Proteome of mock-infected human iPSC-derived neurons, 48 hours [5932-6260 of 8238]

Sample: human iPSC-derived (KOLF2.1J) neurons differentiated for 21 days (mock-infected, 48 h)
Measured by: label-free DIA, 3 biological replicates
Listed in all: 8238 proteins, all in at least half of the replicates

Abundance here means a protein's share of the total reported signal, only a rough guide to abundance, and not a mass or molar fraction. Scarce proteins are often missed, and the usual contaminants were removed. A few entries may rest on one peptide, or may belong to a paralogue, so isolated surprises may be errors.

Protocadherin-9 (PCDH9): 5.8 ppm; TNFAIP3-interacting protein 1 (TNIP1): 5.8 ppm; E3 ubiquitin-protein ligase MARCHF11 (MARCHF11): 5.8 ppm; NAD-capped RNA hydrolase NUDT12 (NUDT12): 5.8 ppm; Protein sprouty homolog 2 (SPRY2): 5.8 ppm; Actin-related protein 8 (ACTR8): 5.8 ppm; 17-beta-hydroxysteroid dehydrogenase type 2 (HSD17B2): 5.8 ppm; Four-jointed box protein 1 (FJX1): 5.8 ppm; Zinc finger protein 48 (ZNF48): 5.7 ppm; Smad nuclear-interacting protein 1 (SNIP1): 5.7 ppm; Acetylcholinesterase (ACHE): 5.7 ppm; Protein unc-45 homolog A (UNC45A): 5.7 ppm; Transcription initiation protein SPT3 homolog (SUPT3H): 5.7 ppm; RNA-binding protein NOB1 (NOB1): 5.7 ppm, seen in 2 of 3; N-acylneuraminate-9-phosphatase (NANP): 5.7 ppm; Leucine-rich repeat and fibronectin type-III domain-containing protein 4 (LRFN4): 5.7 ppm; Protein Shroom3 (SHROOM3/SHROOM2/SHROOM4): 5.7 ppm; Solute carrier organic anion transporter family member 3A1 (SLCO3A1): 5.7 ppm.
Suppressor of fused homolog (SUFU): 5.7 ppm; TBC1 domain family member 19 (TBC1D19): 5.7 ppm; Membrane protein BRI3 (BRI3): 5.7 ppm; Neuronal acetylcholine receptor subunit beta-4 (CHRNB4): 5.7 ppm; Ubiquitin carboxyl-terminal hydrolase 30 (USP30): 5.7 ppm; Helicase ARIP4 (RAD54L2): 5.7 ppm; V-set and transmembrane domain-containing protein 2-like protein (VSTM2L): 5.7 ppm; Phosphatidate phosphatase LPIN1 (LPIN1): 5.7 ppm; 3',5'-cyclic-AMP phosphodiesterase 4C (PDE4C): 5.7 ppm; Coiled-coil and C2 domain-containing protein 1B (CC2D1B): 5.7 ppm; Equilibrative nucleobase transporter 1 (SLC43A3): 5.7 ppm; Zinc finger protein 136 (ZNF136/ZNF433/ZNF778/…): 5.7 ppm; Neurensin-2 (NRSN2): 5.7 ppm, seen in 2 of 3; Long-chain fatty acid transport protein 3 (SLC27A3): 5.7 ppm; Zinc finger CCCH-type with G patch domain-containing protein (ZGPAT): 5.7 ppm; Octanoyl-[acyl-carrier-protein]:protein N-octanoyltransferase LIPT2, mitochondrial (LIPT2): 5.7 ppm; Methyltransferase HEMK2 (HEMK2): 5.7 ppm; Ankyrin repeat and SOCS box protein 3 (ASB3): 5.7 ppm.
Non-structural maintenance of chromosomes element 4 homolog A (NSMCE4A): 5.7 ppm; GA-binding protein alpha chain (GABPA): 5.7 ppm; Transcription elongation factor, mitochondrial (TEFM): 5.7 ppm; Zinc finger FYVE domain-containing protein 16 (ZFYVE16): 5.7 ppm; WD repeat and FYVE domain-containing protein 2 (WDFY2): 5.7 ppm; Draxin (DRAXIN): 5.6 ppm; Wolframin (WFS1): 5.6 ppm; Transmembrane protein 151B (TMEM151B): 5.6 ppm; Mitochondrial tRNA-specific 2-thiouridylase 1 (TRMU): 5.6 ppm; CDK5 and ABL1 enzyme substrate 2 (CABLES2): 5.6 ppm; WW domain-containing oxidoreductase (WWOX): 5.6 ppm; Nicolin-1 (NICN1): 5.6 ppm; DENN domain-containing protein 5B (DENND5B): 5.6 ppm; Pre-mRNA-splicing factor SPF27 (BCAS2): 5.6 ppm; Coiled-coil domain-containing protein 12 (CCDC12): 5.6 ppm; 2-5A-dependent ribonuclease (RNASEL): 5.6 ppm; NF-kappa-B-activating protein (NKAP): 5.6 ppm; Probable helicase with zinc finger domain (HELZ): 5.6 ppm.
Glucose-6-phosphate exchanger SLC37A4 (SLC37A4): 5.6 ppm; Signal transducer and activator of transcription 2 (STAT2): 5.6 ppm; UPF0235 protein C15orf40 (C15orf40): 5.6 ppm; Rapamycin-insensitive companion of mTOR (RICTOR): 5.6 ppm; Transient receptor potential cation channel subfamily M member 3 (TRPM3): 5.6 ppm; Syntabulin (SYBU): 5.6 ppm; Ras-related protein Rab-28 (RAB28): 5.6 ppm; DNA-directed RNA polymerase III subunit RPC4 (POLR3D): 5.6 ppm; Neurexophilin-2 (NXPH2/NXPH1): 5.6 ppm; THAP domain-containing protein 11 (THAP11): 5.5 ppm; Golgi reassembly-stacking protein 1 (GORASP1): 5.5 ppm; Ubiquitin-like protein ATG12 (ATG12): 5.5 ppm; Phosphatidylinositol 4-phosphate 5-kinase-like protein 1 (PIP5KL1): 5.5 ppm; Nucleolar protein 14 (NOP14): 5.5 ppm; NmrA-like family domain-containing protein 1 (NMRAL1): 5.5 ppm; SWI/SNF-related matrix-associated actin-dependent regulator of chromatin subfamily D member 2 (SMARCD2): 5.5 ppm; Opioid growth factor receptor-like protein 1 (OGFRL1): 5.5 ppm; Cocaine esterase (CES2): 5.5 ppm.
GATOR1 complex protein DEPDC5 (DEPDC5): 5.5 ppm; Tubulin alpha-8 chain (TUBA8): 5.5 ppm; ATP-dependent RNA helicase DDX25 (DDX25): 5.5 ppm; Protein FAM221A (FAM221A): 5.5 ppm; Transmembrane protein 209 (TMEM209): 5.5 ppm; Ragulator complex protein LAMTOR4 (LAMTOR4): 5.5 ppm; Receptor-type tyrosine-protein phosphatase-like N (PTPRN): 5.5 ppm; Progestin and adipoQ receptor family member 3 (PAQR3): 5.4 ppm; Leucine-rich repeat-containing protein 28 (LRRC28): 5.4 ppm; Palmitoyltransferase ZDHHC14 (ZDHHC14): 5.4 ppm; Aquaporin-11 (AQP11): 5.4 ppm; Spermatogenesis-associated protein 20 (SPATA20): 5.4 ppm; Serine/threonine-protein kinase 33 (STK33): 5.4 ppm; Atypical kinase COQ8B, mitochondrial (COQ8B): 5.4 ppm; Histone acetyltransferase KAT2A (KAT2A): 5.4 ppm; Small VCP/p97-interacting protein (SVIP): 5.4 ppm; Beta-chimaerin (CHN2): 5.4 ppm; Lysine-specific demethylase 4A (KDM4A): 5.4 ppm.
Zinc finger protein 609 (ZNF609): 5.4 ppm; Integrin alpha-1 (ITGA1): 5.4 ppm; TGF-beta-activated kinase 1 and MAP3K7-binding protein 2 (TAB2): 5.4 ppm; Voltage-dependent calcium channel gamma-8 subunit (CACNG8): 5.4 ppm; Mitochondrial nucleoid-associated protein 1 (MTNAP1): 5.4 ppm; Msx2-interacting protein (SPEN): 5.4 ppm; Serine/threonine-protein phosphatase 2A 55 kDa regulatory subunit B beta isoform (PPP2R2B): 5.4 ppm; Kelch-like protein 8 (KLHL8): 5.4 ppm, seen in 2 of 3; BBSome complex member BBS1 (BBS1): 5.3 ppm; Alpha-methylacyl-CoA racemase (AMACR): 5.3 ppm; Proton myo-inositol cotransporter (SLC2A13): 5.3 ppm; Enhancer of polycomb homolog 1 (EPC1): 5.3 ppm; RNA-binding protein 20 (RBM20): 5.3 ppm; NFATC2-interacting protein (NFATC2IP): 5.3 ppm; Cadherin-7 (CDH7): 5.3 ppm; 72 kDa type IV collagenase (MMP2): 5.3 ppm; General transcription factor IIH subunit 4 (GTF2H4): 5.3 ppm; Putative nuclear envelope pore membrane protein POM 121B (POM121B/POM121C/POM121): 5.3 ppm.
Solute carrier family 25 member 32 (SLC25A32): 5.3 ppm; Glycerol kinase 2 (GK2): 5.3 ppm; Transcription initiation factor TFIID subunit 9 (TAF9/TAF9B): 5.3 ppm; Spatacsin (SPG11): 5.3 ppm; Bromodomain adjacent to zinc finger domain protein 2A (BAZ2A): 5.3 ppm; Putative coiled-coil-helix-coiled-coil-helix domain-containing protein CHCHD2P9, mitochondrial (CHCHD2P9/CHCHD2): 5.3 ppm; Sterol O-acyltransferase 1 (SOAT1): 5.3 ppm; Protein FAM234B (FAM234B): 5.3 ppm; Pre-mRNA cleavage complex 2 protein Pcf11 (PCF11): 5.3 ppm; CXXC-type zinc finger protein 5 (CXXC5): 5.3 ppm; Protocadherin-8 (PCDH8): 5.3 ppm; Tumor necrosis factor receptor superfamily member 10B (TNFRSF10B): 5.3 ppm; Mitochondrial assembly of ribosomal large subunit protein 1 (MALSU1): 5.3 ppm; DNA-directed RNA polymerase I subunit RPA49 (POLR1E): 5.3 ppm; Fumarylacetoacetase (FAH): 5.3 ppm; Protein-L-isoaspartate O-methyltransferase domain-containing protein 1 (PCMTD1): 5.3 ppm; Cytochrome P450 7B1 (CYP7B1): 5.3 ppm; Uncharacterized protein KIAA2013 (KIAA2013): 5.3 ppm.
NADH dehydrogenase [ubiquinone] 1 beta subcomplex subunit 1 (NDUFB1): 5.3 ppm; Dystrobrevin beta (DTNB): 5.3 ppm; Dual specificity mitogen-activated protein kinase kinase 3 (MAP2K3): 5.3 ppm; Deoxyhypusine hydroxylase (DOHH): 5.3 ppm; DNA fragmentation factor subunit beta (DFFB): 5.3 ppm; Leucine zipper protein 1 (LUZP1): 5.2 ppm; DENN domain-containing protein 1B (DENND1B): 5.2 ppm; A-kinase anchor protein 6 (AKAP6): 5.2 ppm; DNA-directed RNA polymerase III subunit RPC5 (POLR3E): 5.2 ppm; Adenylate cyclase type 2 (ADCY2): 5.2 ppm; Nanos homolog 1 (NANOS1): 5.2 ppm; Cytokine receptor-like factor 3 (CRLF3): 5.2 ppm; Serine-protein kinase ATM (ATM): 5.2 ppm; Trinucleotide repeat-containing gene 6B protein (TNRC6B): 5.2 ppm; Protein FAM76B (FAM76B): 5.2 ppm; Spermatogenesis-associated protein 33 (SPATA33): 5.2 ppm; SLIT and NTRK-like protein 1 (SLITRK1): 5.2 ppm; tRNA (32-2'-O)-methyltransferase regulator THADA (THADA): 5.2 ppm.
Protein UXT (UXT): 5.2 ppm; Protein PAXX (PAXX): 5.2 ppm; CD2 antigen cytoplasmic tail-binding protein 2 (CD2BP2): 5.2 ppm; F-box only protein 9 (FBXO9): 5.2 ppm; Rho GTPase-activating protein 28 (ARHGAP28): 5.2 ppm; TBC1 domain family member 22A (TBC1D22A): 5.2 ppm; Pleckstrin homology domain-containing family B member 2 (PLEKHB2): 5.2 ppm; Hsp90 co-chaperone Cdc37-like 1 (CDC37L1): 5.2 ppm; Inositol 1,4,5-trisphosphate receptor-interacting protein (ITPRIP): 5.2 ppm; Protein adenylyltransferase SelO, mitochondrial (SELENOO): 5.2 ppm; Non-structural maintenance of chromosomes element 3 homolog (NSMCE3): 5.2 ppm; Carbohydrate sulfotransferase 11 (CHST11): 5.2 ppm; General transcription factor IIH subunit 3 (GTF2H3): 5.2 ppm; Histone-lysine N-methyltransferase SETD1A (SETD1A): 5.2 ppm; Receptor-type tyrosine-protein phosphatase R (PTPRR): 5.1 ppm; Phosphatidylinositol N-acetylglucosaminyltransferase subunit Q (PIGQ): 5.1 ppm; mRNA export factor GLE1 (GLE1): 5.1 ppm; Tumor necrosis factor receptor superfamily member 21 (TNFRSF21): 5.1 ppm.
Ligand-dependent nuclear receptor corepressor-like protein (LCORL): 5.1 ppm; Uncharacterized aarF domain-containing protein kinase 5 (ADCK5): 5.1 ppm; WD and tetratricopeptide repeats protein 1 (WDTC1): 5.1 ppm; Kelch domain-containing protein 4 (KLHDC4): 5.1 ppm; N-sulphoglucosamine sulphohydrolase (SGSH): 5.1 ppm; Dual specificity calcium/calmodulin-dependent 3',5'-cyclic nucleotide phosphodiesterase 1C (PDE1C): 5.1 ppm; Probable RNA-binding protein 19 (RBM19): 5.1 ppm; Zinc finger protein 324A (ZNF324/ZNF324B): 5.1 ppm; Dyslexia-associated protein KIAA0319-like protein (KIAA0319L): 5.1 ppm; N-acyl-phosphatidylethanolamine-hydrolyzing phospholipase D (NAPEPLD): 5.1 ppm; Ribosomal oxygenase 1 (RIOX1): 5.1 ppm; Pre-mRNA-splicing factor 18 (PRPF18): 5.1 ppm; Ribosomal protein S6 kinase alpha-5 (RPS6KA5/RPS6KA4): 5.1 ppm; Septin-10 (SEPTIN10): 5.1 ppm; Zinc finger and BTB domain-containing protein 10 (ZBTB10): 5.1 ppm; Ras-related protein Rab-6D (RAB6D/RAB6C): 5.1 ppm; Integrator complex assembly factor WDR73 (WDR73): 5.1 ppm; Sodium/potassium/calcium exchanger 3 (SLC24A3): 5.1 ppm.
Cadherin-11 (CDH11): 5.1 ppm; Ubiquitin-conjugating enzyme E2 J2 (UBE2J2): 5.1 ppm; PWWP domain-containing protein 2A (PWWP2A): 5.1 ppm; Protein CLN8 (CLN8): 5.1 ppm; Lipid droplet assembly factor 1 (LDAF1): 5.1 ppm, seen in 2 of 3; Macrophage immunometabolism regulator (MACIR): 5.1 ppm; Alpha-L-iduronidase (IDUA): 5.1 ppm; Death domain-associated protein 6 (DAXX): 5 ppm; RRP15-like protein (RRP15): 5 ppm; Roquin-2 (RC3H2): 5 ppm; Dynein axonemal assembly factor 9 (DNAAF9): 5 ppm; Transcription factor SOX-11 (SOX11): 5 ppm; N-acetylgalactosamine kinase (GALK2): 5 ppm; Protocadherin gamma-C4 (PCDHGC4): 5 ppm; Integrin alpha-V (ITGAV): 5 ppm; Transmembrane 9 superfamily member 1 (TM9SF1): 5 ppm; Epithelial discoidin domain-containing receptor 1 (DDR1): 5 ppm; Adenylate cyclase type 7 (ADCY7): 5 ppm.
Integrator complex subunit 14 (INTS14): 5 ppm; F-box only protein 6 (FBXO6): 5 ppm; Amine oxidase [flavin-containing] B (MAOB): 5 ppm; Protein PALS1 (PALS1): 5 ppm; Trimeric intracellular cation channel type A (TMEM38A): 5 ppm; NOP protein chaperone 1 (NOPCHAP1): 5 ppm; Large ribosomal subunit protein mL50 (MRPL50): 5 ppm; 12S rRNA N(4)-cytidine methyltransferase METTL15 (METTL15): 5 ppm; Peptide deformylase, mitochondrial (PDF): 5 ppm, seen in 2 of 3; LIM and calponin homology domains-containing protein 1 (LIMCH1): 5 ppm; Ribonuclease H2 subunit C (RNASEH2C): 5 ppm; Cadherin EGF LAG seven-pass G-type receptor 2 (CELSR2): 5 ppm; Leucine-rich repeats and immunoglobulin-like domains protein 2 (LRIG2): 5 ppm; Nuclear receptor corepressor 1 (NCOR1): 5 ppm; Mitochondrial calcium uniporter regulator 1 (MCUR1): 5 ppm; Zinc finger protein with KRAB and SCAN domains 1 (ZKSCAN1): 5 ppm; Carboxypeptidase Q (CPQ): 5 ppm; Syntaxin-2 (STX2): 5 ppm.
Probable ATP-dependent RNA helicase DHX37 (DHX37): 5 ppm; Gem-associated protein 7 (GEMIN7): 5 ppm; Shiftless antiviral inhibitor of ribosomal frameshifting protein (SHFL): 5 ppm; Intermembrane lipid transfer protein VPS13D (VPS13D): 5 ppm; Retinoblastoma-associated protein (RB1): 5 ppm; E3 ubiquitin-protein ligase TRIM4 (TRIM4): 5 ppm; E3 ubiquitin-protein ligase RNF14 (RNF14): 5 ppm; ER membrane protein complex subunit 5 (MMGT1): 4.9 ppm; D-ribitol-5-phosphate cytidylyltransferase (CRPPA): 4.9 ppm; Protein arginine N-methyltransferase 3 (PRMT3): 4.9 ppm; Transcriptional repressor NF-X1 (NFX1): 4.9 ppm; Alpha-mannosidase 2x (MAN2A2): 4.9 ppm; Ankyrin repeat and SOCS box protein 6 (ASB6): 4.9 ppm; Putative pre-mRNA-splicing factor ATP-dependent RNA helicase DHX32 (DHX32): 4.9 ppm; NACHT and WD repeat domain-containing protein 2 (NWD2): 4.9 ppm; SET domain-containing protein 9 (SETD9): 4.9 ppm; Testis-specific Y-encoded protein 8 (TSPY8/TSPY4/TSPY3/…): 4.9 ppm, seen in 2 of 3; NAD-dependent protein deacylase sirtuin-6 (SIRT6): 4.9 ppm.
tRNA-dihydrouridine(47) synthase [NAD(P)(+)]-like (DUS3L): 4.9 ppm; Twinkle mtDNA helicase (TWNK): 4.9 ppm; Neuroligin-1 (NLGN1): 4.9 ppm; Krev interaction trapped protein 1 (KRIT1): 4.9 ppm; Stromal interaction molecule 2 (STIM2): 4.9 ppm; Ribosomal RNA-processing protein 7 homolog A (RRP7A): 4.9 ppm; RNA/RNP complex-1-interacting phosphatase (DUSP11): 4.9 ppm; Chondroitin sulfate synthase 1 (CHSY1): 4.9 ppm; Ribonuclease P protein subunit p25-like protein (RPP25L): 4.9 ppm; Poly [ADP-ribose] polymerase 2 (PARP2): 4.9 ppm; Exostosin-1 (EXT1): 4.9 ppm; TBC1 domain family member 8 (TBC1D8): 4.9 ppm; Neuronal tyrosine-phosphorylated phosphoinositide-3-kinase adapter 2 (NYAP2): 4.9 ppm; E3 SUMO-protein ligase PIAS3 (PIAS3/PIAS2): 4.9 ppm; E3 ubiquitin-protein ligase RNFT2 (RNFT2): 4.9 ppm; Helicase-like transcription factor (HLTF): 4.9 ppm; DNA repair protein XRCC4 (XRCC4): 4.9 ppm; Iron-responsive element-binding protein 2 (IREB2): 4.9 ppm.
Recombining binding protein suppressor of hairless-like protein (RBPJL/RBPJ): 4.9 ppm; Protein phosphatase EYA3 (EYA3): 4.8 ppm; Sorting nexin-13 (SNX13): 4.8 ppm; Structural maintenance of chromosomes protein 4 (SMC4): 4.8 ppm; Torsin-1B (TOR1B): 4.8 ppm; Histone deacetylase 11 (HDAC11): 4.8 ppm; Protein kinase C-binding protein NELL2 (NELL2): 4.8 ppm; Transcobalamin-2 (TCN2): 4.8 ppm; Plexin-C1 (PLXNC1): 4.8 ppm; NAD kinase (NADK): 4.8 ppm; Supervillin (SVIL): 4.8 ppm; General transcription factor IIH subunit 2 (GTF2H2/GTF2H2C): 4.8 ppm; Sodium/hydrogen exchanger 9B2 (SLC9B2): 4.8 ppm; GPI ethanolamine phosphate transferase 2, catalytic subunit (PIGG): 4.8 ppm; Sequestosome-1 (SQSTM1): 4.8 ppm; Mammalian ependymin-related protein 1 (EPDR1): 4.8 ppm; SAC3 domain-containing protein 1 (SAC3D1): 4.8 ppm; Chromodomain-helicase-DNA-binding protein 9 (CHD9): 4.8 ppm.
WASH complex subunit 3 (WASHC3): 4.8 ppm; Pre-mRNA-splicing factor SYF2 (SYF2): 4.8 ppm; Basic immunoglobulin-like variable motif-containing protein (BIVM): 4.8 ppm; Growth factor receptor-bound protein 10 (GRB10): 4.8 ppm; Ras-related GTP-binding protein B (RRAGB): 4.8 ppm; Ubiquinol-cytochrome c reductase complex assembly factor 5 (UQCC5): 4.8 ppm, seen in 2 of 3; cGMP-dependent protein kinase 2 (PRKG2): 4.8 ppm; Cell death-inducing p53-target protein 1 (CDIP1): 4.8 ppm; Transmembrane protein 130 (TMEM130): 4.8 ppm; Nuclear receptor subfamily 2 group C member 2 (NR2C2): 4.8 ppm; NEDD4 family-interacting protein 1 (NDFIP1): 4.8 ppm; Transmembrane and coiled-coil domains protein 2 (TMCC2): 4.8 ppm; Switch-associated protein 70 (SWAP70): 4.8 ppm; Forkhead box protein K2 (FOXK2): 4.8 ppm; Prothymosin alpha (PTMA): 4.8 ppm, seen in 2 of 3; G patch domain-containing protein 8 (GPATCH8): 4.8 ppm; CUGBP Elav-like family member 6 (CELF6): 4.8 ppm; RING-type E3 ubiquitin-protein ligase PPIL2 (PPIL2): 4.8 ppm.
Chromodomain-helicase-DNA-binding protein 1-like (CHD1L): 4.8 ppm; Tax1-binding protein 1 (TAX1BP1): 4.8 ppm; Cytochrome b-c1 complex subunit 10 (UQCR11): 4.8 ppm; Protein-L-isoaspartate O-methyltransferase domain-containing protein 2 (PCMTD2): 4.8 ppm; Protein yippee-like 5 (YPEL5): 4.7 ppm; PDZ and LIM domain protein 4 (PDLIM4): 4.7 ppm; Nucleolar pre-ribosomal-associated protein 1 (URB1): 4.7 ppm; Protein LLP homolog (LLPH): 4.7 ppm; E3 ubiquitin-protein ligase MIB2 (MIB2): 4.7 ppm; Zinc transporter ZIP11 (SLC39A11): 4.7 ppm; Sialidase-1 (NEU1): 4.7 ppm, seen in 2 of 3; 2-oxoglutarate and iron-dependent oxygenase domain-containing protein 3 (OGFOD3): 4.7 ppm; CTD small phosphatase-like protein 2 (CTDSPL2): 4.7 ppm; GPN-loop GTPase 2 (GPN2): 4.7 ppm; MBT domain-containing protein 1 (MBTD1): 4.7 ppm; Tight junction protein 2 (TJP2): 4.7 ppm; PDZ domain-containing protein 4 (PDZD4): 4.7 ppm; Cyclin-H (CCNH): 4.7 ppm.
Sodium channel protein type 7 subunit alpha (SCN7A): 4.7 ppm; Geranylgeranyl transferase type-1 subunit beta (PGGT1B): 4.7 ppm; Major vault protein (MVP): 4.7 ppm; Protein MTSS 1 (MTSS1): 4.7 ppm; BH3-interacting domain death agonist (BID): 4.7 ppm; Malignant fibrous histiocytoma-amplified sequence 1 (MFHAS1): 4.7 ppm; Metabotropic glutamate receptor 7 (GRM7): 4.7 ppm; Mitochondrial thiamine pyrophosphate carrier (SLC25A19): 4.7 ppm; Ras-associating and dilute domain-containing protein (RADIL): 4.7 ppm; F-BAR domain only protein 2 (FCHO2): 4.7 ppm; Dolichol-phosphate mannosyltransferase subunit 3 (DPM3): 4.7 ppm; Melanoma inhibitory activity protein 2 (MIA2/CTAGE1): 4.7 ppm; Target of EGR1 protein 1 (TOE1): 4.7 ppm; NEDD8-conjugating enzyme UBE2F (UBE2F): 4.6 ppm; Phosphatidylinositol 3-kinase regulatory subunit gamma (PIK3R3): 4.6 ppm; Disks large-associated protein 3 (DLGAP3): 4.6 ppm; Leucine zipper transcription factor-like protein 1 (LZTFL1): 4.6 ppm; Histone acetyltransferase KAT8 (KAT8): 4.6 ppm.
GATA zinc finger domain-containing protein 1 (GATAD1): 4.6 ppm; F-box/WD repeat-containing protein 8 (FBXW8): 4.6 ppm; Protein ecdysoneless homolog (ECD): 4.6 ppm; E3 ubiquitin-protein ligase PPP1R11 (PPP1R11): 4.6 ppm; Carbonic anhydrase 2 (CA2): 4.6 ppm.